**Mus musculus Prag1 (Inactive tyrosine-protein kinase PRAG1)**

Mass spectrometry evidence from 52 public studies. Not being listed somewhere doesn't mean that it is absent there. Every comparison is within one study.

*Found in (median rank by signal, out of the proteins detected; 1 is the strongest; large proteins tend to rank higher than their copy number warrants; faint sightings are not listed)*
cortical GFP-negative cells  no. 290 of 4700 (1 study)
hepatoma cells  no. 2700 of 8600 (1 study)
natural killer cells  no. 2000 of 4600 (1 study)
MH22a cells  no. 2500 of 6300 (1 study)
E0771 cells  no. 3000 of 6000 (1 study)
immortalized bone marrow-derived macrophages  no. 3000 of 5100 (1 study)
pancreatic cancer cells  no. 3800 of 7100 (1 study)
ML-1 cells  no. 3700 of 7000 (1 study)
IMG microglial cells  no. 4100 of 7700 (2 studies, 3500 to 4700)
cerebral cortex  no. 4100 of 7600 (2 studies, 3600 to 4600)
CD8+ T cells  no. 4000 of 6800 (5 studies, 3000 to 4900)
striatum  no. 4600 of 8800 (1 study)
cerebellum  no. 3800 of 6000 (2 studies, 3300 to 4300)
RAW264.7 cells  no. 4000 of 6200 (1 study)
brain  no. 5000 of 9400 (3 studies, 4900 to 5600)
activated B cells  no. 4700 of 7800 (2 studies, 4300 to 5100)
colon epithelial cells  no. 4700 of 7300 (2 studies, 4100 to 5300)
bone marrow-derived macrophages  no. 4900 of 7800 (1 study)
liver sinusoidal endothelial cells  no. 4500 of 6500 (1 study)
kidney glomerulus  no. 5700 of 8800 (1 study)
kidney  no. 7300 of 11000 (1 study)

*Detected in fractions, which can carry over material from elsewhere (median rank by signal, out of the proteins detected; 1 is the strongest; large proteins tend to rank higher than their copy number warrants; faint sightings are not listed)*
primary hepatocytes, culture medium  no. 110 of 2900 (1 study)

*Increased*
activated vs naive [primary B cells from mouse lymph nodes]: 5× (n=3)
LPS and IL-4 (24 h) vs naive [CD19+ B cells sorted from lymph nodes of adult C57BL/6 mice]: 5.7× (n=3)
TLR9 ligand added vs none, in wild-type B cells stimulated with anti-IgM and anti-CD40 [splenic CD23+ B cells from mice, purified and stimulated in vitro]: 2.4× (n=4)
TLR9 ligand added vs none, in Rock1 knockout B cells stimulated with anti-IgM and anti-CD40 [splenic CD23+ B cells from mice, purified and stimulated in vitro]: 2.4× (n=4)
anti-CD40 + IL-4 (40 h) vs naive [B cells purified from lymph nodes of adult C57BL/6 mice]: 3.9× (n=3)
anti-IgM + anti-CD40 + IL-4 (40 h) vs naive [B cells purified from lymph nodes of adult C57BL/6 mice]: 2.1× (n=3)
anti-IgM + IL-4 (40 h) vs naive [B cells purified from lymph nodes of adult C57BL/6 mice]: 2.5× (n=3)
Compound 27 Elovl1 inhibitor (5 days) vs vehicle [cytoplasmic fraction of bone marrow cells from INR leukemic mice co-cultured with bone marrow endothelial cells]: 2.4× (n=3)
FOXK1 overexpression vs empty vector, both activated with CD3/CD28 for 24 h [primary CD4+ T cells from mice transduced with a Foxk1 vector vs primary CD4+ T cells from mice transduced with an empty vector]: 2.4× (n=4)
FOXK1 overexpression vs empty vector, both activated with CD3/CD28 for 48 h [primary CD4+ T cells from mice transduced with a Foxk1 vector vs primary CD4+ T cells from mice transduced with an empty vector]: 1.9× (n=4)
CD3/CD28 activation for 48 h vs non-stimulated, empty vector [primary CD4+ T cells from mice transduced with an empty vector]: quantified only in Control 48 h (n=4)
wild-type C. rodentium-attached cells (6 dpi) vs uninfected [EpCAM+ colonic epithelial cells sorted from distal colon of C57BL/6 mice]: 2.1× (n=3)
CRM12 C. rodentium-attached cells (6 dpi) vs uninfected [EpCAM+ colonic epithelial cells sorted from distal colon of C57BL/6 mice]: 1.6× (n=3)
C. rodentium-attached vs non-attached cells, wild-type infection at 6 dpi [EpCAM+ colonic epithelial cells sorted from distal colon of C57BL/6 mice]: 2.1× (n=3)
C. rodentium-attached vs non-attached cells, CRM12 infection at 6 dpi [EpCAM+ colonic epithelial cells sorted from distal colon of C57BL/6 mice]: 1.6× (n=3)
LPS (12 h) vs untreated [immortalised bone marrow-derived macrophages (iBMDM) from mice, control sgRNA]: 1.6× (n=4)
CCl4 vs olive oil control [liver of male C57BL/6 mice]: 1.7× (n=3)

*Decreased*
anti-CD40 (40 h) vs naive [B cells purified from lymph nodes of adult C57BL/6 mice]: quantified only in naive (n=3)
anti-IgM (40 h) vs naive [B cells purified from lymph nodes of adult C57BL/6 mice]: quantified only in naive (n=3)
CD3/CD28 stimulation for 48 h vs not stimulated, Foxk1 knockout [CD8+ T cells from wild-type mice]: 2.4× (n=4)
NPLC0393 vs no NPLC0393, both with CCl4 [liver of male C57BL/6 mice]: 1.5× (n=3)

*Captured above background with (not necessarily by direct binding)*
PSD95 turboID vs cytosolic turboID [streptavidin pull-downs of biotinylated proteins from mouse cortical neurons]: 2.1× (n=2)
Homer1 turboID vs cytosolic turboID [streptavidin pull-downs of biotinylated proteins from mouse cortical neurons]: 3.1× (n=2)
PSD95 intrabody-TurboID vs control TurboID, wild-type mice, 1 month [biotinylated proteins captured from hippocampal CA1 pyramidal neurons of mice]: 3.4× (n=4)
PSD95 intrabody-TurboID vs control TurboID, AppNL-G-F mice, 1 month [biotinylated proteins captured from hippocampal CA1 pyramidal neurons of mice]: 3.2× (n=4)
PSD95 intrabody-TurboID vs control TurboID, wild-type mice, 6 months [biotinylated proteins captured from hippocampal CA1 pyramidal neurons of mice]: 4.4× (n=4)
PSD95 intrabody-TurboID vs control TurboID, AppNL-G-F mice, 6 months [biotinylated proteins captured from hippocampal CA1 pyramidal neurons of mice]: 3.8× (n=4); this study has 4 more such comparisons
BirA*-GIT1 proximity labelling vs BirA* alone [streptavidin pull-downs of biotinylated proteins from mouse im-PSC-C2 pancreatic fibroblasts]: quantified only in GIT1 bait (n=3)
BirA*-LPP proximity labelling vs BirA* alone [streptavidin pull-downs of biotinylated proteins from mouse im-PSC-C2 pancreatic fibroblasts]: quantified only in LPP bait (n=3)
BirA*-ponsin proximity labelling vs BirA* alone [streptavidin pull-downs of biotinylated proteins from mouse im-PSC-C2 pancreatic fibroblasts]: quantified only in Ponsin bait (n=3)
BirA*-p130Cas proximity labelling vs BirA* alone [streptavidin pull-downs of biotinylated proteins from mouse im-PSC-C2 pancreatic fibroblasts]: quantified only in p130Cas bait (n=3)
PSD-targeted TurboID vs no TurboID [streptavidin pull-downs from somatosensory cortex of Tlx3-Cre mice (layer 5 IT neurons)]: quantified only in Tlx3 PSD (n=2)
PSD-targeted TurboID vs cytoplasmic TurboID [streptavidin pull-downs from somatosensory cortex of Tlx3-Cre mice (layer 5 IT neurons)]: 2.2× (n=3)

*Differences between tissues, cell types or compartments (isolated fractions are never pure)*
GFP-positive interneurons vs GFP-negative cells, both sham [Mus musculus]: 1.6× lower (n=6)
TIS vs parental cell lysate [Mus musculus T-cell blasts]: quantified only in CD8 TIS (n=3)

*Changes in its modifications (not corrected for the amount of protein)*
S131 phosphorylation (Q571I4): insulin stimulation vs no insulin, both untreated [3T3-L1 adipocytes differentiated in culture from fibroblasts]: 3.6× higher (n=4)
S131 phosphorylation (Q571I4): insulin (100 nM, 10 min) vs no insulin, in control cells [mouse 3T3-L1 adipocytes differentiated in culture]: 3.4× higher (n=6)
S131 phosphorylation (Q571I4): insulin (100 nM, 10 min) vs no insulin, in chronic insulin-treated cells [mouse 3T3-L1 adipocytes differentiated in culture]: 2.6× higher (n=4)
S131 phosphorylation (Q571I4): insulin (100 nM, 10 min) vs no insulin, in dexamethasone-treated cells [mouse 3T3-L1 adipocytes differentiated in culture]: 5.2× higher (n=4)
S131 phosphorylation (Q571I4): insulin (100 nM, 10 min) vs no insulin, in TNF-treated cells [mouse 3T3-L1 adipocytes differentiated in culture]: 2.2× higher (n=4); this study has 3 more such comparisons
S131 phosphorylation (Q571I4): ruxolitinib and EPO vs EPO alone, wild-type JAK2 [mouse Ba/F3 pro-B cells expressing JAK2]: 1.6× lower (n=4)
S131 phosphorylation (Q571I4): MEK inhibitor vs DMSO [mouse Ba/F3 pro-B cells expressing JAK2 V617F]: quantified only in DMSO (n=4)
S131 phosphorylation (Q571I4): Ybx1 shRNA knockdown vs non-targeting shRNA [mouse Ba/F3 pro-B cells expressing JAK2 V617F]: 1.8× lower (n=4)
S131 phosphorylation (Q571I4): quizartinib (24 h) vs untreated [mouse Ba/F3 cells expressing FLT3-ITD with the insertion in the juxtamembrane domain]: 3.4× lower (n=4)
S131 phosphorylation (Q571I4): enalapril and metoprolol vs saline, in sham-operated mice [left ventricle tissue of adult mice]: 2.6× lower (n=6)
S219 phosphorylation (Q571I4): Ybx1 shRNA knockdown vs non-targeting shRNA [mouse Ba/F3 pro-B cells expressing JAK2 V617F]: 1.6× lower (n=4)
S687 phosphorylation (Q571I4): EPO vs untreated, wild-type JAK2 [mouse Ba/F3 pro-B cells expressing JAK2]: 2.1× higher (n=4)
S687 phosphorylation (Q571I4): Ybx1 shRNA knockdown vs non-targeting shRNA [mouse Ba/F3 pro-B cells expressing JAK2 V617F]: 2× lower (n=4)
S687 phosphorylation (Q571I4): HBSS starvation (1 h) vs fed DMEM, in ULK1-re-expressing cells [ULK1/ULK2 double knockout mouse embryonic fibroblasts]: 2.1× lower (n=5)
S687 phosphorylation (Q571I4): 32 °C vs 37 °C, both in 350 mOsm/l medium [quiescent primary lung fibroblasts from mice, grown to confluence in culture]: 1.5× higher (n=2)
S704 phosphorylation (Q571I4): Fgfr2 lacking exon 18 overexpression vs GFP [mouse NMuMG mammary epithelial cells stably expressing the indicated construct]: quantified only in Fgfr2-dE18 (n=4)
S720 phosphorylation (Q571I4): Ybx1 shRNA knockdown vs non-targeting shRNA [mouse Ba/F3 pro-B cells expressing JAK2 V617F]: 2.8× lower (n=4)
S720 phosphorylation (Q571I4): HBSS starvation (1 h) vs fed DMEM, in ULK1-re-expressing cells [ULK1/ULK2 double knockout mouse embryonic fibroblasts]: 3.4× lower (n=5)
S720 phosphorylation (Q571I4): 4OHT induction of cRAF-ErT2 (2 h) vs non-induced, both with DMSO [Erk1-knockout, Erk2-null mouse embryonic stem cells expressing analogue-sensitive Erk2 Q103A and inducible cRAF-ErT2]: 1.9× higher (n=3)
S720 phosphorylation (Q571I4): 1-NM-PP1 vs DMSO pretreatment, both with 4OHT induction [Erk1-knockout, Erk2-null mouse embryonic stem cells expressing analogue-sensitive Erk2 Q103A and inducible cRAF-ErT2]: 1.6× lower (n=3)
S720 phosphorylation (Q571I4): high KCl (56 mM, 5 min) vs low KCl (5.6 mM, 5 min) [cultured hippocampal neurons from mouse embryos (DIV21)]: 1.6× lower (n=4)
S720 phosphorylation (Q571I4): 32 °C vs 37 °C, both in 350 mOsm/l medium [quiescent primary lung fibroblasts from mice, grown to confluence in culture]: 1.6× higher (n=2)
S720 phosphorylation (Q571I4): day 3 vs day 1 after plating, wild-type Erk1 [mouse NIH3T3 cell clones stably expressing human Erk1]: 2.9× lower (n=3)
S722 phosphorylation (Q571I4): insulin (100 nM, 10 min) vs no insulin, in control cells [mouse 3T3-L1 adipocytes differentiated in culture]: 8.8× higher (n=6)
S722 phosphorylation (Q571I4): insulin (100 nM, 10 min) vs no insulin, in TNF-treated cells [mouse 3T3-L1 adipocytes differentiated in culture]: 4.1× higher (n=4)
S722 phosphorylation (Q571I4): chronic insulin vs untreated, both insulin-stimulated [mouse 3T3-L1 adipocytes differentiated in culture]: 1.6× lower (n=4)
S722 phosphorylation (Q571I4): antimycin A vs untreated, both insulin-stimulated [mouse 3T3-L1 adipocytes differentiated in culture]: 2.5× lower (n=4)
S802 phosphorylation (Q571I4): HBSS starvation (1 h) vs fed DMEM, in ULK1-re-expressing cells [ULK1/ULK2 double knockout mouse embryonic fibroblasts]: 2.1× lower (n=5)
S885 phosphorylation (Q571I4): 32 °C vs 37 °C, both in 350 mOsm/l medium [quiescent primary lung fibroblasts from mice, grown to confluence in culture]: 1.7× higher (n=2)
Y238 phosphotyrosine (Q571I4): Fgfr2 lacking exon 18 vs full-length Fgfr2 [mouse NMuMG mammary epithelial cells stably expressing the indicated construct]: quantified only in Fgfr2-FL (n=3)
Y391 phosphorylation (Q571I4): chronic insulin vs untreated, both insulin-stimulated [mouse 3T3-L1 adipocytes differentiated in culture]: 2.2× higher (n=4)
Y391 phosphorylation (Q571I4): antimycin A vs untreated, both unstimulated [mouse 3T3-L1 adipocytes differentiated in culture]: 1.7× lower (n=4)
Y391 phosphorylation (Q571I4): JAK2 V617F vs wild-type JAK2, both untreated [mouse Ba/F3 pro-B cells expressing JAK2]: 1.8× lower (n=4)
Y391 phosphorylation (Q571I4): EPO vs untreated, wild-type JAK2 [mouse Ba/F3 pro-B cells expressing JAK2]: 1.6× lower (n=4)
Y391 phosphorylation (Q571I4): Ybx1 shRNA knockdown vs non-targeting shRNA [mouse Ba/F3 pro-B cells expressing JAK2 V617F]: 1.6× lower (n=4)